VIT_14s0060g01280 (H+-pyrophosphatase), Vitis vinifera

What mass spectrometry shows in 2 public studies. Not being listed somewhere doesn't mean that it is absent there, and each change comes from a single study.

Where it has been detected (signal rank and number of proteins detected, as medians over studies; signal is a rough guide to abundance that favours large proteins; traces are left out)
- young leaf; rank 190 of 2400 (1 study)
- leaf (Vitis vinifera with Grapevine red blotch virus); rank 210 of 3000 (1 study)
- young leaf (Vitis vinifera with Grapevine red blotch virus); rank 190 of 2400 (1 study)
- leaf; rank 270 of 2900 (1 study)
- leaf petiole (Vitis vinifera with Grapevine red blotch virus); rank 690 of 4000 (1 study)
- leaf petiole; rank 790 of 3900 (1 study)

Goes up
- veraison vs pre-veraison [berry mesocarp of Niagara Rosada grapevine]: 1.5-fold (n=3)
- post-veraison vs pre-veraison [berry mesocarp of Niagara Rosada grapevine]: 2.2-fold (n=3)